Proteins in ectosomes released by Toxoplasma gondii tachyzoites from infected mice

Ectosomes are the larger class of extracellular vesicles and bud directly from the plasma membrane. Here they were separated from the material released by Toxoplasma gondii tachyzoites that had been harvested from infected mice. Only parasite proteins were searched for.

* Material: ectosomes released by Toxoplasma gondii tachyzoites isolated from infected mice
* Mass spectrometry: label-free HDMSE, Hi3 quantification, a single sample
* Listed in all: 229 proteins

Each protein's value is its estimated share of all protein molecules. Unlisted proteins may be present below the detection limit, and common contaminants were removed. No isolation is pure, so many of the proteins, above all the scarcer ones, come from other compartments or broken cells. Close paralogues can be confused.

gene	description	abundance (ppm)
TGGT1_233460	SAG-related sequence SRS29B	84000
TGGT1_411760	Actin	60000
TGGT1_209030	Actin ACT1	50000
TGGT1_315320	SAG-related sequence SRS52A	43000
TGGT1_271050	SAG-related sequence SRS34A	38000
TGGT1_308020	SAG-related sequence SRS57	24000
TGGT1_363030	Rhoptry protein ROP8	18000
TGGT1_270510	asparagine--tRNA ligase	18000
TGGT1_203310	Dense granule protein GRA7	17000
TGGT1_275440	Dense granule protein GRA6	16000
TGGT1_294800A	Elongation factor 1-alpha	16000
TGGT1_239890	SCP family extracellular subfamily protein	16000
TGGT1_239260	Histone H4	15000
TGGT1_227280	Dense granule protein GRA3	14000
TGGT1_288650	Dense granule protein GRA12	14000
TGGT1_214575	Uncharacterized protein	14000
TGGT1_220950	Mitochondrial association factor 1	12000
TGGT1_308840	SAG-related sequence SRS51	11000
TGGT1_268850	phosphopyruvate hydratase	11000
TGGT1_228170	Inner membrane complex protein IMC2A	11000
TGGT1_213280	SAG-related sequence SRS25	11000
TGGT1_227620	Dense granule protein GRA2	11000
TGGT1_319350	SAG-related sequence SRS17B	11000
TGGT1_286450	Dense granule protein GRA5	11000
TGGT1_273760	Heat shock protein HSP70	9700
TGGT1_238150	Transmembrane protein	9200
TGGT1_289690	Glyceraldehyde-3-phosphate dehydrogenase	9100
TGGT1_221620	Tubulin beta chain	8900
TGGT1_410360	Putative transmembrane protein	8800
TGGT1_316400B	Tubulin alpha chain	8700
TGGT1_232280	Immune mapped protein 2 N-terminal domain-containing protein	8600
TGGT1_273130	SAG-related sequence SRS30A	8500
TGGT1_258462	Transmembrane protein	8300
TGGT1_254720	Dense granule protein GRA8	8100
TGGT1_291890	Microneme protein MIC1	8000
TGGT1_294200	Glucose-6-phosphate 1-dehydrogenase	7700
TGGT1_246930		7500
TGGT1_293430	Transmembrane protein	7300
TGGT1_232350	L-lactate dehydrogenase	7100
TGGT1_261240	Histone H3	6800
TGGT1_288360	Tryptophan--tRNA ligase, cytoplasmic	6700
TGGT1_232300	40S ribosomal protein S3	6600
TGGT1_295125	Rhoptry protein ROP4	6600
TGGT1_262710	Copper transport protein	6100
TGGT1_248340	GTP-binding nuclear protein	6000
TGGT1_214770	Putative small GTP binding protein rab1a	6000
TGGT1_308090	Rhoptry protein ROP5	5900
TGGT1_236040	Fructose-bisphosphate aldolase	5800
TGGT1_310420		5600
TGGT1_261250	Histone H2A	5400
TGGT1_226960	Pyrophosphate--fructose 6-phosphate 1-phosphotransferase	5400
TGGT1_267140		5300
TGGT1_309590	Rhoptry protein ROP1	5000
TGGT1_295110	Rhoptry protein ROP7	4800
TGGT1_245460	40S ribosomal protein S8	4600
TGGT1_263090	14-3-3 protein	4500
TGGT1_410370	Putative transmembrane protein	4400
TGGT1_305860	Calcium-dependent protein kinase 1	4300
TGGT1_225080	Ribosomal protein RPS18	3900
TGGT1_263700	Ribosomal protein RPS14	3800
TGGT1_239740	Dense granule protein GRA14	3800
TGGT1_208850	SAG-related sequence SRS11	3700
TGGT1_320020	Transporter, major facilitator family protein	3600
TGGT1_278660	P-type sodium-transporting ATPase4	3500
TGGT1_319560		3400
TGGT1_309210	Putative peroxiredoxin 6	3400
TGGT1_320050	Ribosomal protein RPL5	3400
TGGT1_234450		3300
TGGT1_288380	Heat shock protein HSP90	3200
TGGT1_212290	Ribosomal protein RPS19	3200
TGGT1_212300	Transmembrane protein	3200
TGGT1_201780	Microneme protein MIC2	3100
TGGT1_234380	Uncharacterized protein	3100
TGGT1_255260	Apical membrane antigen AMA1	3100
TGGT1_313390	Ribosomal protein RPL6	3100
TGGT1_262670	60S ribosomal protein L18a	3000
TGGT1_226860	SAG-related sequence SRS67	2900
TGGT1_270240		2900
TGGT1_257530	Transporter, major facilitator family protein	2900
TGGT1_267540		2800
TGGT1_263040		2700
TGGT1_269885A		2700
TGGT1_248460	Putative ubiquitin	2600
TGGT1_201390	Transmembrane protein	2500
TGGT1_310640	Phosphorylase family protein	2500
TGGT1_276140	ADP ribosylation factor ARF1	2400
TGGT1_309120	Ribosomal protein RPL4	2400
TGGT1_297470	Putative myosin light chain 2	2400
TGGT1_205250	Rhoptry protein ROP18	2300
TGGT1_411470	Putative transmembrane protein	2200
TGGT1_315740		2200
TGGT1_216650	S15 sporozoite-expressed protein	2100
TGGT1_226430	Reticulon-like protein	2100
TGGT1_292310		2000
TGGT1_232710	Small ribosomal subunit protein eS1	2000
TGGT1_270380	Ribosomal protein RPS13	1800
TGGT1_279100	Transmembrane protein	1800
TGGT1_315400		1800
TGGT1_268590	Rhomboid-like protease	1800
TGGT1_312270	Rhoptry protein ROP13	1700
TGGT1_230480		1700
TGGT1_293470	Immune mapped protein 2 N-terminal domain-containing protein	1700
TGGT1_222170	Dense-granule antigen DG32	1700
TGGT1_291960	Rhoptry kinase family protein ROP40 (Incomplete catalytic triad)	1700
TGGT1_205700	peptidylprolyl isomerase	1700
TGGT1_222870		1600
TGGT1_311720	Chaperonin protein BiP	1600
TGGT1_214320	Hexose transporter 1	1600
TGGT1_258870B	Transmembrane protein	1500
TGGT1_275810		1500
TGGT1_245470	Mitotic checkpoint protein, BUB3 family protein	1500
TGGT1_289680	Ras-related protein Rab11	1500
TGGT1_244110	Nucleosome assembly protein (Nap) protein	1500
TGGT1_288720	Ribosomal protein RPL10	1500
TGGT1_266060	Small ribosomal subunit protein uS2	1500
TGGT1_219540	Alanine--tRNA ligase	1500
TGGT1_254440	Ribosomal protein RPL12	1400
TGGT1_297880	Dense granule protein DG32	1400
TGGT1_244560	Putative heat shock protein 90	1400
TGGT1_293440	Transmembrane protein	1400
TGGT1_228470	Ribosomal protein L15	1300
TGGT1_318230	Phosphoglycerate kinase	1300
TGGT1_263180	Myosin D	1300
TGGT1_249990	Microtubule-binding protein	1300
TGGT1_310700	Serine/threonine-protein phosphatase	1300
TGGT1_249200		1300
TGGT1_309560	Nmda receptor glutamate-binding chain	1200
TGGT1_258550		1200
TGGT1_226380	Transmembrane protein	1200
TGGT1_236650	RNA helicase	1200
TGGT1_215460	40S ribosomal protein S24	1200
TGGT1_263070	non-specific serine/threonine protein kinase	1200
TGGT1_202390	S15 sporozoite-expressed protein	1200
TGGT1_215680		1200
TGGT1_304500		1200
TGGT1_204020	Ribosomal protein RPL8	1200
TGGT1_232250	Catalase	1200
TGGT1_289750	Ribosomal-ubiquitin protein RPL40	1200
TGGT1_309760	Uncharacterized protein	1100
TGGT1_242070	cAMP-dependent protein kinase regulatory subunit	1100
TGGT1_267060	Ribosomal protein RPL14	1100
TGGT1_284560		1000
TGGT1_297060	Phosphoglycerate mutase	1000
TGGT1_306330	Phospholipase	1000
TGGT1_211680	Protein disulfide-isomerase	1000
TGGT1_266120	Glutathione peroxidase	1000
TGGT1_319340	Kelch motif protein	1000
TGGT1_310080	AMP-binding enzyme domain-containing protein	980
TGGT1_290950	Clathrin heavy chain	970
TGGT1_314810	Ribosomal protein RPL7	960
TGGT1_218520	Microneme protein MIC6	950
TGGT1_214940	MIC2-associated protein M2AP	950
TGGT1_240810	Transporter	940
TGGT1_251810	Eukaryotic translation initiation factor 5A	930
TGGT1_263050	60S ribosomal protein L13	920
TGGT1_310150	AMP-binding enzyme domain-containing protein	920
TGGT1_249780	Cyclic phosphodiesterase-like protein	880
TGGT1_243800	Putative long-chain fatty acid CoA ligase	860
TGGT1_305050	Calmodulin	850
TGGT1_305520	Small ribosomal subunit protein uS5	820
TGGT1_267810	Rab 5	810
TGGT1_318430	L-lactate dehydrogenase	790
TGGT1_265450	Phosphotransferase	780
TGGT1_261950	ATP synthase subunit beta	770
TGGT1_267130		770
TGGT1_225160	Transmembrane protein	760
TGGT1_251540	Dense granule protein GRA9	750
TGGT1_202830	Putative Elicitor-responsive protein	720
TGGT1_318150	Transporter, major facilitator family protein	700
TGGT1_233220		700
TGGT1_249390	Glutamate/leucine/phenylalanine/valine dehydrogenase family protein	690
TGGT1_293690	Profilin	680
TGGT1_259550	Dihydropteroate synthase	660
TGGT1_237015	Transmembrane protein	660
TGGT1_290670	Leucyl aminopeptidase LAP	660
TGGT1_248880	GTPase RAB7	620
TGGT1_231210	Sarcalumenin/eps15 family protein	610
TGGT1_200360	Transmembrane protein	610
TGGT1_275370		600
TGGT1_272380		600
TGGT1_299780	Transmembrane protein	590
TGGT1_206590	Calcium-dependent protein kinase 1	570
TGGT1_277500	Putative 26S proteasome regulatory subunit 7	570
TGGT1_219850	proline--tRNA ligase	570
TGGT1_270250	Dense granule protein GRA1	570
TGGT1_257340	Ras family protein	550
TGGT1_318510	Vesicle-fusing ATPase	530
TGGT1_243580	Putative Hit family protein involved in cell-cycle regulation	530
TGGT1_262050	Rhoptry kinase family protein ROP39	520
TGGT1_262620	RNA recognition motif-containing protein	510
TGGT1_267400	Ribosomal protein RPL32	510
TGGT1_217530	Transmembrane protein	500
TGGT1_320480	Rab11b	500
TGGT1_312480	uracil phosphoribosyltransferase	500
TGGT1_210690	40S ribosomal protein S6	490
TGGT1_239100	40S ribosomal protein S7	490
TGGT1_215980	Transmembrane protein	470
TGGT1_247510	fructose-bisphosphatase	470
TGGT1_215060		470
TGGT1_244440	Nucleoside transporter protein	460
TGGT1_301440	non-specific serine/threonine protein kinase	440
TGGT1_262730	non-specific serine/threonine protein kinase	420
TGGT1_239760		410
TGGT1_252430	START-2 domain protein	400
TGGT1_238440		390
TGGT1_226030	AGC kinase	380
TGGT1_290700	Transmembrane protein	380
TGGT1_251690	serine--tRNA ligase	370
TGGT1_225050	Adenosylhomocysteinase	350
TGGT1_213350	Ribosomal protein RPS15	340
TGGT1_205510	Putative nucleolar protein 5	320
TGGT1_266640	Acetyl-coenzyme A synthetase	320
TGGT1_304490		300
TGGT1_244310		280
TGGT1_254390	CRAL/TRIO domain-containing protein	280
TGGT1_215775	Rhoptry protein ROP8	270
TGGT1_247220	Nudix-type motif 9 isoform a family protein	270
TGGT1_280380	poly(ADP-ribose) glycohydrolase	260
TGGT1_312390		230
TGGT1_207010		210
TGGT1_249870		210
TGGT1_275860	Dense granule protein GRA12	190
TGGT1_263060	Proteasome/cyclosome repeat-containing protein	180
TGGT1_256090		170
TGGT1_310860	U5 snRNP-specific protein	130
TGGT1_258130	Rab1 protein	120
TGGT1_230160	RRM domain-containing protein	79
TGGT1_316190		68
TGGT1_268860	phosphopyruvate hydratase	50

Members of the SAG-related sequence (SRS) family of GPI-anchored surface antigens dominate the list. They include SRS29B (SAG1), SRS52A, SRS34A, SRS57, SRS25, SRS17B and SRS51, alongside abundant actin, which fits vesicles budding from the parasite surface. Several dense granule proteins (GRA2, GRA3, GRA5, GRA6, GRA7, GRA8, GRA12) are also prominent. The data come from a single preparation.